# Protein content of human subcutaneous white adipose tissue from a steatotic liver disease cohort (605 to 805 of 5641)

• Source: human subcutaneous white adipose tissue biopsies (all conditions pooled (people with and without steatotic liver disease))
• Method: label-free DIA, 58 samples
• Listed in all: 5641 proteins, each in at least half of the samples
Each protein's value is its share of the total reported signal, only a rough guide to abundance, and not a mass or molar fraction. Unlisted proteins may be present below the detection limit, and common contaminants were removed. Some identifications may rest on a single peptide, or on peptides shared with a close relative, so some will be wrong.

rank	gene name	amount (%)	detected in
605	EHD1	0.014	58/58
606	CLEC3B	0.014	58/58
607	ITGA7	0.014	58/58
608	ARF4	0.014	58/58
609	AZGP1	0.014	58/58
610	F2	0.013	58/58
611	PSMA7	0.013	58/58
612	PDHA1	0.013	58/58
613	H1-10	0.013	58/58
614	FH	0.013	58/58
615	YWHAQ	0.013	58/58
616	ESYT1	0.013	58/58
617	ACTR1A	0.013	58/58
618	PSMA6	0.013	58/58
619	EIF4H	0.013	58/58
620	CDC37	0.013	58/58
621	UQCRB	0.013	57/58
622	TINAGL1	0.013	58/58
623	PSMA2	0.013	58/58
624	RPL27	0.013	58/58
625	IGHV6-1	0.013	57/58
626	RPS15A	0.013	58/58
627	HIBADH	0.013	58/58
628	SUB1	0.013	58/58
629	TBCA	0.013	58/58
630	ACADS	0.013	58/58
631	C1S	0.013	58/58
632	RPS13	0.013	58/58
633	UNKL	0.013	57/58
634	RPL9	0.013	58/58
635	CDH13	0.013	58/58
636	PDIA4	0.013	58/58
637	SERPINB1	0.013	58/58
638	CNN2	0.013	58/58
639	ERH	0.013	58/58
640	RACK1	0.013	58/58
641	PSMD9	0.013	58/58
642	SNRPD3	0.013	58/58
643	RAC1	0.013	58/58
644	TSTD1	0.013	57/58
645	TXNL1	0.013	58/58
646	CCT8	0.013	58/58
647	ALAD	0.013	58/58
648	HNRNPM	0.013	58/58
649	CYB5R2	0.013	58/58
650	HNRNPDL	0.012	58/58
651	PDCD6IP	0.012	58/58
652	F11R	0.012	58/58
653	RDH5	0.012	58/58
654	DLD	0.012	58/58
655	SULT1A1	0.012	58/58
656	RPS2	0.012	58/58
657	DCTN2	0.012	58/58
658	RPL38	0.012	58/58
659	NUDT5	0.012	58/58
660	CD248	0.012	58/58
661	RRAS2	0.012	58/58
662	UQCRC1	0.012	58/58
663	RAB1A	0.012	58/58
664	RAB7A	0.012	58/58
665	PCBP2	0.012	58/58
666	GNG2	0.012	58/58
667	EPB42	0.012	58/58
668	NAP1L1	0.012	58/58
669	DES	0.012	58/58
670	SEPTIN3	0.012	58/58
671	FAU	0.012	58/58
672	RCN1	0.012	58/58
673	RHOA	0.012	58/58
674	PDHB	0.012	58/58
675	MGST1	0.012	58/58
676	RPL3	0.012	58/58
677	SERPINF2	0.012	58/58
678	VDAC3	0.012	58/58
679	C4BPA	0.012	58/58
680	APRT	0.012	58/58
681	TCP1	0.012	58/58
682	CNDP2	0.012	58/58
683	FIS1	0.012	58/58
684	RPL32	0.012	58/58
685	MAPRE1	0.012	58/58
686	MAOB	0.012	58/58
687	PABPC1	0.012	58/58
688	RALB	0.011	58/58
689	SLC25A1	0.011	58/58
690	UBE2L3	0.011	58/58
691	CKB	0.011	58/58
692	IGKV2-28/IGKV2D-28	0.011	58/58
693	HNRNPH1	0.011	58/58
694	TPT1	0.011	58/58
695	DDI2	0.011	58/58
696	PSMC3	0.011	58/58
697	ATP5MF	0.011	58/58
698	SH3GLB1	0.011	58/58
699	ILK	0.011	58/58
700	AHSP	0.011	58/58
701	EEF1G	0.011	58/58
702	AAMDC	0.011	58/58
703	SEPTIN11	0.011	58/58
704	SSBP1	0.011	58/58
705	PLIN3	0.011	58/58
706	ERP29	0.011	58/58
707	SERPIND1	0.011	58/58
708	CAPG	0.011	58/58
709	PLCL1	0.011	54/58
710	CAPZA2	0.011	58/58
711	EEF1B2	0.011	58/58
712	IGLV3-21	0.011	58/58
713	AIFM2	0.011	58/58
714	SBDS	0.011	58/58
715	C9	0.011	58/58
716	CORO1C	0.011	58/58
717	STX12	0.011	58/58
718	RPL13A	0.011	58/58
719	EMILIN1	0.011	58/58
720	USP14	0.011	58/58
721	HSD17B10	0.011	58/58
722	BSG	0.011	58/58
723	TFG	0.011	58/58
724	NDRG2	0.011	58/58
725	RPS20	0.011	58/58
726	PSMA5	0.011	58/58
727	ARHGAP1	0.011	58/58
728	IGLV7-46	0.011	57/58
729	RANBP1	0.011	58/58
730	GPNMB	0.011	58/58
731	SH3BGRL	0.011	58/58
732	TNKS1BP1	0.011	58/58
733	COPB2	0.011	58/58
734	DDOST	0.011	58/58
735	PTMA	0.011	58/58
736	RPS11	0.011	58/58
737	ALDH3A2	0.011	58/58
738	PSMB4	0.011	58/58
739	CFHR1	0.011	58/58
740	NME1	0.011	58/58
741	ERLIN2	0.011	58/58
742	SCRN2	0.011	58/58
743	CYCS	0.011	58/58
744	ACOT13	0.011	58/58
745	SDHB	0.011	58/58
746	SNX2	0.011	58/58
747	ERP44	0.011	58/58
748	PSMA4	0.011	58/58
749	PRDX4	0.011	58/58
750	RAB6B	0.011	58/58
751	IGHV4-34	0.011	56/58
752	LYZ	0.011	58/58
753	FBLN5	0.011	58/58
754	COL14A1	0.011	58/58
755	MAL2	0.011	58/58
756	BLVRA	0.01	58/58
757	PALM2AKAP2	0.01	58/58
758	AKR7A2	0.01	58/58
759	CD34	0.01	58/58
760	CNN1	0.01	58/58
761	TSPO	0.01	58/58
762	RBMX	0.01	58/58
763	ACTR2	0.01	58/58
764	DSTN	0.01	58/58
765	RPL23	0.01	58/58
766	PDLIM7	0.01	58/58
767	KIF5B	0.01	58/58
768	ELOB	0.01	58/58
769	STX7	0.01	58/58
770	THY1	0.01	58/58
771	ITGA1	0.01	58/58
772	PDXK	0.01	58/58
773	OXCT1	0.01	58/58
774	TST	0.01	58/58
775	KIF7	0.01	55/58
776	TAX1BP3	0.01	58/58
777	GLRX3	0.01	58/58
778	NSFL1C	0.01	58/58
779	CLTB	0.01	58/58
780	MPP1	0.01	58/58
781	PDAP1	0.01	58/58
782	ECHDC1	0.01	58/58
783	PPBP	0.01	56/58
784	SNRPE	0.01	58/58
785	CAPN1	0.01	58/58
786	PSMB2	0.0099	58/58
787	SERPINF1	0.0099	58/58
788	RPS8	0.0099	58/58
789	TRARG1	0.0099	58/58
790	RIDA	0.0098	58/58
791	PECAM1	0.0098	58/58
792	COL12A1	0.0098	58/58
793	RPL21	0.0098	58/58
794	ANKRD27	0.0098	46/58
795	CHMP4A	0.0098	58/58
796	CCT5	0.0098	58/58
797	LAMP1	0.0098	58/58
798	SSR1	0.0097	58/58
799	NAP1L4	0.0097	58/58
800	CAPNS1	0.0097	58/58
801	IGHV4-28	0.0097	58/58
802	HNRNPD	0.0097	58/58
803	COX6C	0.0097	58/58
804	KANK2	0.0096	58/58
805	TPD52L3	0.0096	55/58